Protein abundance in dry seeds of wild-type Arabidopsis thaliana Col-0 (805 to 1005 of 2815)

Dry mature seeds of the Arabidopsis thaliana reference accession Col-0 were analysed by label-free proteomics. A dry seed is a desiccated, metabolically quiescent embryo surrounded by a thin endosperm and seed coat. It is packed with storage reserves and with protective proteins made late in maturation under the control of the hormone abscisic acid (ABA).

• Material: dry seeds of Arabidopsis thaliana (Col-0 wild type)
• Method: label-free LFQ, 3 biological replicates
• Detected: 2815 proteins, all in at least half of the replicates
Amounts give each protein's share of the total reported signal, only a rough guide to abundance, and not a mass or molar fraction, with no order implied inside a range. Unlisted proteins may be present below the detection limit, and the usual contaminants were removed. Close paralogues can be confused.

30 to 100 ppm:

| gene name | description |
| --- | --- |
| AAO1 | Indole-3-acetaldehyde oxidase |
| ABCC14 | ABC transporter C family member 14 |
| ACBP4 | Acyl-CoA-binding domain-containing protein 4 |
| ACBP6 | Acyl-CoA-binding domain-containing protein 6 |
| ACP5 | Acyl carrier protein 5, chloroplastic |
| AGO4 | Protein argonaute 4 |
| ALDH11A3 | NADP-dependent glyceraldehyde-3-phosphate dehydrogenase |
| APS1 | Glucose-1-phosphate adenylyltransferase small subunit, chloroplastic |
| APXS | L-ascorbate peroxidase S, chloroplastic/mitochondrial |
| ASNAP2 | Alpha-soluble NSF attachment protein 2 |
| At1g03120 | Late embryogenesis abundant protein 3 |
| AT1G03220.1 |  |
| At1g03680 | Thioredoxin M1, chloroplastic |
| At1g08110 | Lactoylglutathione lyase |
| At1g12064 | Transmembrane protein |
| At1g16210 | Coiled-coil domain-containing protein |
| At1g16350 | Inosine-5'-monophosphate dehydrogenase 2 |
| At1g16730 | unknown protein 6 |
| At1g19320 | Pathogenesis-related thaumatin superfamily protein |
| At1g21900 | Transmembrane emp24 domain-containing protein p24delta5 |
| At1g27350 | At1g27330 |
| At1g29880 | Glycine--tRNA ligase, mitochondrial 1 |
| At1g47710 | Serpin-ZX |
| At1g48440 | Endoplasmic reticulum transmembrane protein |
| At1g54780 | UPF0603 protein At1g54780, chloroplastic |
| At1g55090 | Glutamine-dependent NAD(+) synthetase |
| At1g60730 | Probable aldo-keto reductase 5 |
| At1g69250 | Uncharacterized protein |
| At1g69460 | Transmembrane emp24 domain-containing protein p24delta10 |
| At1g71950 | Inhibitor I9 domain-containing protein |
| At2g21390 | Coatomer subunit alpha-2 |
| At2g21870 | Probable ATP synthase 24 kDa subunit, mitochondrial |
| At2g29300/At2g29320 | Tropinone reductase homolog At2g29300 |
| At2g31490 | At2g31490 |
| AT2G32090.1 |  |
| At2g33210 | Chaperonin CPN60-like 1, mitochondrial |
| At2g34040 | Apoptosis inhibitory protein 5 (API5) |
| At2g37660 | Uncharacterized protein At2g37660, chloroplastic |
| At3g02730 | Thioredoxin F1, chloroplastic |
| At3g03590 | DM2 domain-containing protein |
| At3g05600 | soluble epoxide hydrolase |
| AT3G11400 | eukaryotic translation initiation factor 3G1 |
| At3g11710 | Lysine--tRNA ligase, cytoplasmic |
| At3g15180 | ARM repeat superfamily protein |
| At3g19920 | BTB/POZ domain protein |
| At3g51890 | Clathrin light chain 3 |
| At3g55800 | Sedoheptulose-1,7-bisphosphatase, chloroplastic |
| At3g57890 | TBCC domain-containing protein 1 |
| At4g00090 | AT4g00090/F6N15_8 |
| At4g13200 | Uncharacterized protein At4g13200, chloroplastic |
| At4g21580 | Enoyl reductase (ER) domain-containing protein |
| At4g30010 | AT4g30010/F6G3_40 |
| At4g32260 | PIGMENT DEFECTIVE 334 |
| At4g33820 | Endo-1,4-beta-xylanase 5-like |
| At4g37300 | maternal effect embryo arrest 59 |
| AT4G38810.2 |  |
| AT5G11200 | homolog of human UAP56 a |
| AT5G16550.1 |  |
| At5g19440 | NAD-dependent epimerase/dehydratase domain-containing protein |
| At5g20660 | Zn-dependent exopeptidases superfamily protein |
| At5g20950 | Beta-D-glucan exohydrolase-like protein |
| AT5G22460.3 |  |
| At5g26710 | Glutamate--tRNA ligase, cytoplasmic |
| At5g36100 | Transmembrane protein |
| At5g44360 | Berberine bridge enzyme-like 23 |
| At5g45310 | AT5g45310/K9E15_9 |
| At5g46070 | Uncharacterized protein At5g46070 |
| At5g47890 | NADH dehydrogenase [ubiquinone] 1 alpha subcomplex subunit 2 |
| At5g48480 | Uncharacterized protein At5g48480 |
| AT5G57790.4 | ABORTED GAMETOPHYTE 1 |
| AT5G63620.1 |  |
| At5g64250 | Uncharacterized protein |
| At5g66420 | AT5g66420/K1F13_7 |
| At5g66530 | glucose-6-phosphate 1-epimerase |
| ATP4 | ATP synthase protein MI25 |
| ATTI4 | Defensin-like protein 196 |
| BCE2 | Lipoamide acyltransferase component of branched-chain alpha-keto acid dehydrogenase complex, mitochondrial |
| BIP1 | Heat shock 70 kDa protein BIP1 |
| CAS1 | Cycloartenol synthase |
| CBSX1 | CBS domain-containing protein CBSX1, chloroplastic |
| CCD1 | Carotenoid 9,10(9',10')-cleavage dioxygenase 1 |
| CCT5 | T-complex protein 1 subunit epsilon |
| CURT1A | Protein CURVATURE THYLAKOID 1A, chloroplastic |
| CYOP | Probable cytosolic oligopeptidase A |
| DDI1 | Protein DNA-DAMAGE INDUCIBLE 1 |
| DEGP8 | Protease Do-like 8, chloroplastic |
| DRP1A | Phragmoplastin DRP1A |
| EIF(ISO)4G1 | Eukaryotic translation initiation factor isoform 4G-1 |
| EIF4A3 | Eukaryotic initiation factor 4A-III homolog |
| EMB2360 | Glutathione reductase, chloroplastic |
| ENODL14 | Early nodulin-like protein 14 |
| ENODL15 | Early nodulin-like protein 15 |
| EXL2 | Protein EXORDIUM-like 2 |
| FAHD1 | Oxaloacetate tautomerase FAHD1, mitochondrial |
| FLR1 | Leucine-rich repeat protein FLOR 1 |
| FTSH5 | ATP-dependent zinc metalloprotease FTSH 5, chloroplastic |
| GDI2 | Guanosine nucleotide diphosphate dissociation inhibitor 2 |
| GLX2-2 | Hydroxyacylglutathione hydrolase cytoplasmic |
| GLYR1 | Glyoxylate/succinic semialdehyde reductase 1 |
| GOLS2 | Galactinol synthase 2 |
| GPX1 | Phospholipid hydroperoxide glutathione peroxidase 1, chloroplastic |
| GSTZ1 | Glutathione S-transferase Z1 |
| IMDH3/IMDH1 | 3-isopropylmalate dehydrogenase 3, chloroplastic |
| IPP2 | Isopentenyl-diphosphate Delta-isomerase II, chloroplastic |
| ISU1 | Iron-sulfur cluster assembly protein 1 |
| KO | Ent-kaurene oxidase, chloroplastic |
| LEA14 | Probable desiccation-related protein LEA14 |
| LGALDH | L-galactose dehydrogenase |
| LHCB4.1 | Chlorophyll a-b binding protein CP29.1, chloroplastic |
| LKHA4 | Leucine aminopeptidase |
| MDAR5 | Monodehydroascorbate reductase, chloroplastic/mitochondrial |
| MEE4/At2g33220 | NADH dehydrogenase [ubiquinone] 1 alpha subcomplex subunit 13-A |
| MES10 | Methylesterase 10 |
| MOCS2 | Molybdopterin synthase catalytic subunit |
| MSBP2 | Membrane steroid-binding protein 2 |
| MTHFR1 | Methylenetetrahydrofolate reductase (NADH) 1 |
| NAGLU | Alpha-N-acetylglucosaminidase |
| NIT3 | Nitrilase 3 |
| OBAP2B | Oil body-associated protein 2B |
| OEP61 | Outer envelope protein 61 |
| OOP | Organellar oligopeptidase A, chloroplastic/mitochondrial |
| PAP1 | Probable plastid-lipid-associated protein 1, chloroplastic |
| PAS2 | Very-long-chain (3R)-3-hydroxyacyl-CoA dehydratase PASTICCINO 2 |
| PATL3 | Patellin-3 |
| PCK1 | Phosphoenolpyruvate carboxykinase (ATP) 1 |
| PDIL1-3 | Protein disulfide isomerase-like 1-3 |
| PDIL1-6 | Protein disulfide isomerase-like 1-6 |
| PER22 | Peroxidase 22 |
| petB | Cytochrome b6 |
| petC | Cytochrome b6-f complex iron-sulfur subunit, chloroplastic |
| PFK2 | ATP-dependent 6-phosphofructokinase 2 |
| PGD1 | 6-phosphogluconate dehydrogenase, decarboxylating 1, chloroplastic |
| PGD3 | 6-phosphogluconate dehydrogenase, decarboxylating 3, chloroplastic |
| PH1 | Pleckstrin homology domain-containing protein 1 |
| PHOT1 | Phototropin-1 |
| PLDALPHA1/PLDALPHA2 | Phospholipase D alpha 1 |
| PNSL5 | Photosynthetic NDH subunit of lumenal location 5, chloroplastic |
| POP2 | Gamma-aminobutyrate transaminase POP2, mitochondrial |
| PRF2 | Profilin-2 |
| PRP19B | Pre-mRNA-processing factor 19 homolog 2 |
| PSAE1 | Photosystem I reaction center subunit IV A, chloroplastic |
| PSAL | Photosystem I reaction center subunit XI, chloroplastic |
| psbH | Photosystem II reaction center protein H |
| PSBO2 | Oxygen-evolving enhancer protein 1-2, chloroplastic |
| PSBP1 | Oxygen-evolving enhancer protein 2-1, chloroplastic |
| PSBQ1 | Oxygen-evolving enhancer protein 3-1, chloroplastic |
| PXG3 | Probable peroxygenase 3 |
| RABB1B | Ras-related protein RABB1b |
| RABB1C | Ras-related protein RABB1c |
| RABE1D | Ras-related protein RABE1d |
| RBG5 | Glycine-rich RNA-binding protein 5, mitochondrial |
| RBP47B/RBP47A | Polyadenylate-binding protein RBP47B |
| RCCR | Red chlorophyll catabolite reductase, chloroplastic |
| RPE | Ribulose-5-phosphate-3-epimerase, chloroplastic |
| RPL15A/RPL15B | Large ribosomal subunit protein eL15z |
| RPL19A | Large ribosomal subunit protein eL19x |
| RPL21E | Large ribosomal subunit protein eL21x/eL21w |
| RPL27B | Large ribosomal subunit protein eL27y |
| RPL28C | Large ribosomal subunit protein eL28y |
| RPL36C | Large ribosomal subunit protein eL36x |
| RPL5B | Large ribosomal subunit protein uL18y |
| RPL7D | Large ribosomal subunit protein uL30w |
| RPN5A | 26S proteasome non-ATPase regulatory subunit 12 homolog A |
| RPS11C | Small ribosomal subunit protein uS17x |
| RPS19C | Small ribosomal subunit protein eS19x |
| RPS26C | Small ribosomal subunit protein eS26x |
| rps5 | Small ribosomal subunit protein uS5c |
| RPT6A/RPT6B | 26S proteasome regulatory subunit 8 homolog A |
| RTNLB1 | Reticulon-like protein B1 |
| S1FA1/S1FA2 | DNA-binding protein S1FA1 |
| SDH | Sorbitol dehydrogenase |
| SDH2-3 | Succinate dehydrogenase [ubiquinone] iron-sulfur subunit 3, mitochondrial |
| SDRA | Short-chain dehydrogenase/reductase SDRA |
| SEC13A | Protein transport protein SEC13 homolog A |
| SLY1 | SEC1 family transport protein SLY1 |
| SOX | Sulfite oxidase |
| STKL1 | Transcription factor STKL1 |
| STL2P | SEC12-like protein 2 |
| STR2 | Thiosulfate/3-mercaptopyruvate sulfurtransferase 2 |
| SUS2 | Sucrose synthase 2 |
| SYNC1 | Asparagine--tRNA ligase, cytoplasmic 1 |
| SYT1 | Synaptotagmin-1 |
| TAAC | Thylakoid ADP,ATP carrier protein, chloroplastic |
| TAT | Tyrosine aminotransferase |
| TIF3C1 | Eukaryotic translation initiation factor 3 subunit C |
| TIF3F1 | Eukaryotic translation initiation factor 3 subunit F |
| TIF3I1 | Eukaryotic translation initiation factor 3 subunit I |
| TIM8 | Mitochondrial import inner membrane translocase subunit TIM8 |
| TOL2 | TOM1-like protein 2 |
| TOM40-1 | Mitochondrial import receptor subunit TOM40-1 |
| TOM5 | Mitochondrial import receptor subunit TOM5 homolog |
| TOM9-2 | Mitochondrial import receptor subunit TOM9-2 |
| TRXM2 | Thioredoxin M2, chloroplastic |
| TWN2 | Valine--tRNA ligase, mitochondrial 1 |
| UAH | Ureidoglycolate hydrolase |
| UBP12 | Ubiquitin C-terminal hydrolase 12 |
| UCRY | Cytochrome b-c1 complex subunit 10, mitochondrial |
| UGP2 | UTP--glucose-1-phosphate uridylyltransferase 2 |
| VEP1 | 3-oxo-Delta(4,5)-steroid 5-beta-reductase |
| VHA-d1 | V-type proton ATPase subunit d1 |
| XYL1 | Alpha-xylosidase 1 |